## PE 42:10;O2

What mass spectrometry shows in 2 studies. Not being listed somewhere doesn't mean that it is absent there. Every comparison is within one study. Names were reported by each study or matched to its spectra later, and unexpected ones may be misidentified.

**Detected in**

- BT-549 cells (Homo sapiens)  1 study
- ileum (Mus musculus)  1 study

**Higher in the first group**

- human BT-549 breast cancer cells; eleostearic acid (25 µM, 8 h) vs vehicle, both with non-targeting siRNA: 3.3-fold (n=3)